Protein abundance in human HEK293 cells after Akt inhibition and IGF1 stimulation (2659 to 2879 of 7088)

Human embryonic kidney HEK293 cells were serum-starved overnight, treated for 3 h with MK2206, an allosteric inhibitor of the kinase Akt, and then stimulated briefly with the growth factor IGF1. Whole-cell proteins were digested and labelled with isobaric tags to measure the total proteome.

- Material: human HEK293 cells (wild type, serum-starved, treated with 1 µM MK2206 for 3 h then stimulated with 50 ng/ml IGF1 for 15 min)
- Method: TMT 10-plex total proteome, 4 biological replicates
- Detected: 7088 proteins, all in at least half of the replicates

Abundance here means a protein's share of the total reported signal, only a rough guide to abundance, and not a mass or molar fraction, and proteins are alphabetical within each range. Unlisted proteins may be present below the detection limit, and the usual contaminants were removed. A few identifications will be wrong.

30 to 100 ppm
{"symbol": "ABHD10", "description": "Palmitoyl-protein thioesterase ABHD10, mitochondrial"}
{"symbol": "ABI2", "description": "Abl interactor 2"}
{"symbol": "ACAA2", "description": "3-ketoacyl-CoA thiolase, mitochondrial"}
{"symbol": "ACSF3", "description": "Malonate--CoA ligase ACSF3, mitochondrial"}
{"symbol": "ADPRS", "description": "ADP-ribosylhydrolase ARH3"}
{"symbol": "AGFG1", "description": "Arf-GAP domain and FG repeat-containing protein 1"}
{"symbol": "ANKLE2", "description": "Ankyrin repeat and LEM domain-containing protein 2"}
{"symbol": "APIP", "description": "Methylthioribulose-1-phosphate dehydratase"}
{"symbol": "ARL2", "description": "ADP-ribosylation factor-like protein 2"}
{"symbol": "ARL6IP5", "description": "PRA1 family protein 3"}
{"symbol": "AS3MT", "description": "Arsenite methyltransferase"}
{"symbol": "ATG2B", "description": "Autophagy-related protein 2 homolog B"}
{"symbol": "ATG7", "description": "Ubiquitin-like modifier-activating enzyme ATG7"}
{"symbol": "ATG9A", "description": "Autophagy-related protein 9A"}
{"symbol": "ATL2", "description": "Atlastin-2"}
{"symbol": "ATP5ME", "description": "ATP synthase F(0) complex subunit e, mitochondrial"}
{"symbol": "BABAM1", "description": "BRISC and BRCA1-A complex member 1"}
{"symbol": "BABAM2", "description": "BRISC and BRCA1-A complex member 2"}
{"symbol": "BAIAP2", "description": "BAR/IMD domain-containing adapter protein 2"}
{"symbol": "BANF1", "description": "Barrier-to-autointegration factor"}
{"symbol": "BASP1", "description": "Brain acid soluble protein 1"}
{"symbol": "BAX", "description": "Apoptosis regulator BAX"}
{"symbol": "CAND2", "description": "Cullin-associated NEDD8-dissociated protein 2"}
{"symbol": "CCDC137", "description": "Coiled-coil domain-containing protein 137"}
{"symbol": "CCDC43", "description": "Coiled-coil domain-containing protein 43"}
{"symbol": "CCDC93", "description": "Coiled-coil domain-containing protein 93"}
{"symbol": "CDK4", "description": "Cyclin-dependent kinase 4"}
{"symbol": "CDK9", "description": "Cyclin-dependent kinase 9"}
{"symbol": "CENPE", "description": "Centromere-associated protein E"}
{"symbol": "CEP97", "description": "Centrosomal protein of 97 kDa"}
{"symbol": "CETN2", "description": "Centrin-2"}
{"symbol": "CNOT10", "description": "CCR4-NOT transcription complex subunit 10"}
{"symbol": "COPS7A", "description": "COP9 signalosome complex subunit 7a"}
{"symbol": "COX5A", "description": "Cytochrome c oxidase subunit 5A, mitochondrial"}
{"symbol": "CPSF4", "description": "Cleavage and polyadenylation specificity factor subunit 4"}
{"symbol": "CRLF3", "description": "Cytokine receptor-like factor 3"}
{"symbol": "CWC27", "description": "Spliceosome-associated protein CWC27 homolog"}
{"symbol": "CWF19L2", "description": "CWF19-like protein 2"}
{"symbol": "DAXX", "description": "Death domain-associated protein 6"}
{"symbol": "DCAF7", "description": "DDB1- and CUL4-associated factor 7"}
{"symbol": "DCK", "description": "Deoxycytidine kinase"}
{"symbol": "DCP1A", "description": "mRNA-decapping enzyme 1A"}
{"symbol": "DCPS", "description": "m7GpppX diphosphatase"}
{"symbol": "DGCR8", "description": "Microprocessor complex subunit DGCR8"}
{"symbol": "DHRS4", "description": "Dehydrogenase/reductase SDR family member 4"}
{"symbol": "DHX8", "description": "ATP-dependent RNA helicase DHX8"}
{"symbol": "DPF2", "description": "Zinc finger protein ubi-d4"}
{"symbol": "DPM1", "description": "Dolichol-phosphate mannosyltransferase subunit 1"}
{"symbol": "DPP9", "description": "Dipeptidyl peptidase 9"}
{"symbol": "DYRK1A", "description": "Dual specificity tyrosine-phosphorylation-regulated kinase 1A"}
{"symbol": "EBF3/EBF1", "description": "Transcription factor COE3"}
{"symbol": "ENOPH1", "description": "Enolase-phosphatase E1"}
{"symbol": "ENSA", "description": "Alpha-endosulfine"}
{"symbol": "ERBIN", "description": "Erbin"}
{"symbol": "ERLEC1", "description": "Endoplasmic reticulum lectin 1"}
{"symbol": "FAM120B", "description": "Constitutive coactivator of peroxisome proliferator-activated receptor gamma"}
{"symbol": "FNTA", "description": "Protein farnesyltransferase/geranylgeranyltransferase type-1 subunit alpha"}
{"symbol": "FXR2", "description": "RNA-binding protein FXR2"}
{"symbol": "FYTTD1", "description": "UAP56-interacting factor"}
{"symbol": "GBE1", "description": "1,4-alpha-glucan-branching enzyme"}
{"symbol": "GGPS1", "description": "Geranylgeranyl pyrophosphate synthase"}
{"symbol": "GINS3", "description": "DNA replication complex GINS protein PSF3"}
{"symbol": "GMFB", "description": "Glia maturation factor beta"}
{"symbol": "GMPPA", "description": "Mannose-1-phosphate guanylyltransferase regulatory subunit alpha"}
{"symbol": "GNA11", "description": "Guanine nucleotide-binding protein subunit alpha-11"}
{"symbol": "GNG5", "description": "Guanine nucleotide-binding protein G(I)/G(S)/G(O) subunit gamma-5"}
{"symbol": "GNPNAT1", "description": "Glucosamine 6-phosphate N-acetyltransferase"}
{"symbol": "GPALPP1", "description": "GPALPP motifs-containing protein 1"}
{"symbol": "GSK3A", "description": "Glycogen synthase kinase-3 alpha"}
{"symbol": "GSTK1", "description": "Glutathione S-transferase kappa 1"}
{"symbol": "HDHD5", "description": "Haloacid dehalogenase-like hydrolase domain-containing 5"}
{"symbol": "HLA-A", "description": "HLA class I histocompatibility antigen, A alpha chain"}
{"symbol": "HMGCL", "description": "Hydroxymethylglutaryl-CoA lyase, mitochondrial"}
{"symbol": "IGBP1", "description": "Immunoglobulin-binding protein 1"}
{"symbol": "IMP3", "description": "U3 small nucleolar ribonucleoprotein protein IMP3"}
{"symbol": "INTS6", "description": "Integrator complex subunit 6"}
{"symbol": "INTS7", "description": "Integrator complex subunit 7"}
{"symbol": "IQCB1", "description": "IQ calmodulin-binding motif-containing protein 1"}
{"symbol": "ISCU", "description": "Iron-sulfur cluster assembly enzyme ISCU"}
{"symbol": "ITPR2", "description": "Inositol 1,4,5-trisphosphate-gated calcium channel ITPR2"}
{"symbol": "JMJD1C", "description": "Probable JmjC domain-containing histone demethylation protein 2C"}
{"symbol": "KDM2A", "description": "Lysine-specific demethylase 2A"}
{"symbol": "KDM4A", "description": "Lysine-specific demethylase 4A"}
{"symbol": "KRT18", "description": "Keratin, type I cytoskeletal 18"}
{"symbol": "L3HYPDH", "description": "Trans-3-hydroxy-L-proline dehydratase"}
{"symbol": "LAMC1", "description": "Laminin subunit gamma-1"}
{"symbol": "LLGL1", "description": "Lethal(2) giant larvae protein homolog 1"}
{"symbol": "LSM12", "description": "Protein LSM12"}
{"symbol": "LSM6", "description": "U6 snRNA-associated Sm-like protein LSm6"}
{"symbol": "LYPLA2", "description": "Acyl-protein thioesterase 2"}
{"symbol": "MAEA", "description": "E3 ubiquitin-protein transferase MAEA"}
{"symbol": "MCAM", "description": "Cell surface glycoprotein MUC18"}
{"symbol": "MCM3AP", "description": "Germinal-center associated nuclear protein"}
{"symbol": "MECP2", "description": "Methyl-CpG-binding protein 2"}
{"symbol": "MED12", "description": "Mediator of RNA polymerase II transcription subunit 12"}
{"symbol": "MED16", "description": "Mediator of RNA polymerase II transcription subunit 16"}
{"symbol": "MED23", "description": "Mediator of RNA polymerase II transcription subunit 23"}
{"symbol": "MED24", "description": "Mediator of RNA polymerase II transcription subunit 24"}
{"symbol": "MGA", "description": "MAX gene-associated protein"}
{"symbol": "MICOS13", "description": "MICOS complex subunit MIC13"}
{"symbol": "MMAB", "description": "Corrinoid adenosyltransferase MMAB"}
{"symbol": "MOB4", "description": "MOB-like protein phocein"}
{"symbol": "MPG", "description": "DNA-3-methyladenine glycosylase"}
{"symbol": "MPHOSPH6", "description": "M-phase phosphoprotein 6"}
{"symbol": "MRPL13", "description": "Large ribosomal subunit protein uL13m"}
{"symbol": "MRPL2", "description": "Large ribosomal subunit protein uL2m"}
{"symbol": "MRPS18B", "description": "Small ribosomal subunit protein mS40"}
{"symbol": "MRPS6", "description": "Small ribosomal subunit protein bS6m"}
{"symbol": "MSI2", "description": "RNA-binding protein Musashi homolog 2"}
{"symbol": "MT-CO2", "description": "Cytochrome c oxidase subunit 2"}
{"symbol": "MTF2", "description": "Metal-response element-binding transcription factor 2"}
{"symbol": "MTR", "description": "Methionine synthase"}
{"symbol": "MYDGF", "description": "Myeloid-derived growth factor"}
{"symbol": "NAPG", "description": "Gamma-soluble NSF attachment protein"}
{"symbol": "NCOR2", "description": "Nuclear receptor corepressor 2"}
{"symbol": "NDC1", "description": "Nucleoporin NDC1"}
{"symbol": "NDUFB4", "description": "NADH dehydrogenase [ubiquinone] 1 beta subcomplex subunit 4"}
{"symbol": "NEK1", "description": "Serine/threonine-protein kinase Nek1"}
{"symbol": "NFS1", "description": "Cysteine desulfurase"}
{"symbol": "NGDN", "description": "Neuroguidin"}
{"symbol": "NIP7", "description": "60S ribosome subunit biogenesis protein NIP7 homolog"}
{"symbol": "NOP9", "description": "Nucleolar protein 9"}
{"symbol": "NOTCH2", "description": "Neurogenic locus notch homolog protein 2"}
{"symbol": "NUDCD2", "description": "NudC domain-containing protein 2"}
{"symbol": "NUP35", "description": "Nucleoporin NUP35"}
{"symbol": "OGFOD1", "description": "Prolyl 3-hydroxylase OGFOD1"}
{"symbol": "OSGEP", "description": "tRNA N6-adenosine threonylcarbamoyltransferase"}
{"symbol": "PAFAH1B3", "description": "Platelet-activating factor acetylhydrolase IB subunit alpha1"}
{"symbol": "PAPSS2", "description": "Bifunctional 3'-phosphoadenosine 5'-phosphosulfate synthase 2"}
{"symbol": "PATL1", "description": "Protein PAT1 homolog 1"}
{"symbol": "PAXIP1", "description": "PAX-interacting protein 1"}
{"symbol": "PCBD1", "description": "Pterin-4-alpha-carbinolamine dehydratase"}
{"symbol": "PCCB", "description": "Propionyl-CoA carboxylase beta chain, mitochondrial"}
{"symbol": "PDCD6", "description": "Programmed cell death protein 6"}
{"symbol": "PDXP", "description": "Chronophin"}
{"symbol": "PEG10", "description": "Retrotransposon-derived protein PEG10"}
{"symbol": "PFDN6", "description": "Prefoldin subunit 6"}
{"symbol": "PGP", "description": "Glycerol-3-phosphate phosphatase"}
{"symbol": "PHC2", "description": "Polyhomeotic-like protein 2"}
{"symbol": "PIK3C3", "description": "Phosphatidylinositol 3-kinase catalytic subunit type 3"}
{"symbol": "PIP4P1", "description": "Type 1 phosphatidylinositol 4,5-bisphosphate 4-phosphatase"}
{"symbol": "PLPBP", "description": "Pyridoxal phosphate homeostasis protein"}
{"symbol": "PNO1", "description": "RNA-binding protein PNO1"}
{"symbol": "POFUT1", "description": "GDP-fucose protein O-fucosyltransferase 1"}
{"symbol": "POLG", "description": "DNA polymerase subunit gamma-1"}
{"symbol": "POLR2H", "description": "DNA-directed RNA polymerases I, II, and III subunit RPABC3"}
{"symbol": "POLRMT", "description": "DNA-directed RNA polymerase, mitochondrial"}
{"symbol": "PPP2CA", "description": "Serine/threonine-protein phosphatase 2A catalytic subunit alpha isoform"}
{"symbol": "PPP2R1B", "description": "Serine/threonine-protein phosphatase 2A 65 kDa regulatory subunit A beta isoform"}
{"symbol": "PRKCA", "description": "Protein kinase C alpha type"}
{"symbol": "PRPF38A", "description": "Pre-mRNA-splicing factor 38A"}
{"symbol": "PRUNE1", "description": "Exopolyphosphatase PRUNE1"}
{"symbol": "PSMD9", "description": "26S proteasome non-ATPase regulatory subunit 9"}
{"symbol": "PSMG1", "description": "Proteasome assembly chaperone 1"}
{"symbol": "PTPN2", "description": "Tyrosine-protein phosphatase non-receptor type 2"}
{"symbol": "PYCR1", "description": "Pyrroline-5-carboxylate reductase 1, mitochondrial"}
{"symbol": "PYCR2", "description": "Pyrroline-5-carboxylate reductase 2"}
{"symbol": "QSOX2", "description": "Sulfhydryl oxidase 2"}
{"symbol": "RCN2", "description": "Reticulocalbin-2"}
{"symbol": "RECQL5", "description": "ATP-dependent DNA helicase Q5"}
{"symbol": "RICTOR", "description": "Rapamycin-insensitive companion of mTOR"}
{"symbol": "RIOX2", "description": "Ribosomal oxygenase 2"}
{"symbol": "RP2", "description": "Protein XRP2"}
{"symbol": "RPP38", "description": "Ribonuclease P protein subunit p38"}
{"symbol": "RPS6KA1", "description": "Ribosomal protein S6 kinase alpha-1"}
{"symbol": "RPTOR", "description": "Regulatory-associated protein of mTOR"}
{"symbol": "RSBN1L", "description": "Lysine-specific demethylase RSBN1L"}
{"symbol": "RSRC2", "description": "Arginine/serine-rich coiled-coil protein 2"}
{"symbol": "SCARB2", "description": "Lysosome membrane protein 2"}
{"symbol": "SCCPDH", "description": "Saccharopine dehydrogenase-like oxidoreductase"}
{"symbol": "SCYL2", "description": "SCY1-like protein 2"}
{"symbol": "SDE2", "description": "Splicing regulator SDE2"}
{"symbol": "SEC24B", "description": "Protein transport protein Sec24B"}
{"symbol": "SENP3", "description": "Sentrin-specific protease 3"}
{"symbol": "SETD1A", "description": "Histone-lysine N-methyltransferase SETD1A"}
{"symbol": "SETD7", "description": "Histone-lysine N-methyltransferase SETD7"}
{"symbol": "SLC25A10", "description": "Mitochondrial dicarboxylate carrier"}
{"symbol": "SLC25A19", "description": "Mitochondrial thiamine pyrophosphate carrier"}
{"symbol": "SLC27A4", "description": "Long-chain fatty acid transport protein 4"}
{"symbol": "SLC6A15", "description": "Sodium-dependent neutral amino acid transporter B(0)AT2"}
{"symbol": "SMAP1", "description": "Stromal membrane-associated protein 1"}
{"symbol": "SNAP29", "description": "Synaptosomal-associated protein 29"}
{"symbol": "SPATS2L", "description": "SPATS2-like protein"}
{"symbol": "SPTLC2", "description": "Serine palmitoyltransferase 2"}
{"symbol": "SRFBP1", "description": "Serum response factor-binding protein 1"}
{"symbol": "SRPK2", "description": "SRSF protein kinase 2"}
{"symbol": "STEEP1", "description": "STING ER exit protein"}
{"symbol": "STXBP1", "description": "Syntaxin-binding protein 1"}
{"symbol": "SULT1A4/SULT1A3", "description": "Sulfotransferase 1A4"}
{"symbol": "TAOK1", "description": "Serine/threonine-protein kinase TAO1"}
{"symbol": "TBC1D10B", "description": "TBC1 domain family member 10B"}
{"symbol": "TBK1", "description": "Serine/threonine-protein kinase TBK1"}
{"symbol": "TIGAR", "description": "Fructose-2,6-bisphosphatase TIGAR"}
{"symbol": "TIMMDC1", "description": "Complex I assembly factor TIMMDC1, mitochondrial"}
{"symbol": "TM9SF4", "description": "Transmembrane 9 superfamily member 4"}
{"symbol": "TMED2", "description": "Transmembrane emp24 domain-containing protein 2"}
{"symbol": "TMED7/TICAM2", "description": "Transmembrane emp24 domain-containing protein 7"}
{"symbol": "TMF1", "description": "TATA element modulatory factor"}
{"symbol": "TMX3", "description": "Protein disulfide-isomerase TMX3"}
{"symbol": "TNPO2", "description": "Transportin-2"}
{"symbol": "TOP3B", "description": "DNA topoisomerase 3-beta-1"}
{"symbol": "TP53RK", "description": "EKC/KEOPS complex subunit TP53RK"}
{"symbol": "TPM1", "description": "Tropomyosin alpha-1 chain"}
{"symbol": "TPMT", "description": "Thiopurine S-methyltransferase"}
{"symbol": "TRUB1", "description": "Pseudouridylate synthase TRUB1"}
{"symbol": "UACA", "description": "Uveal autoantigen with coiled-coil domains and ankyrin repeats"}
{"symbol": "UBE4B", "description": "Ubiquitin conjugation factor E4 B"}
{"symbol": "USP13", "description": "Ubiquitin carboxyl-terminal hydrolase 13"}
{"symbol": "UTP3", "description": "Something about silencing protein 10"}
{"symbol": "VAC14", "description": "Protein VAC14 homolog"}
{"symbol": "VASP", "description": "Vasodilator-stimulated phosphoprotein"}
{"symbol": "VPS50", "description": "Syndetin"}
{"symbol": "WDR19", "description": "WD repeat-containing protein 19"}
{"symbol": "WDR26", "description": "WD repeat-containing protein 26"}
{"symbol": "WDR77", "description": "Methylosome protein WDR77"}
{"symbol": "YJU2", "description": "Splicing factor YJU2"}
{"symbol": "ZBTB33", "description": "Transcriptional regulator Kaiso"}
{"symbol": "ZC3H7B", "description": "Zinc finger CCCH domain-containing protein 7B"}
{"symbol": "ZMAT2", "description": "Zinc finger matrin-type protein 2"}
{"symbol": "ZNF451", "description": "E3 SUMO-protein ligase ZNF451"}
{"symbol": "ZNF644", "description": "Zinc finger protein 644"}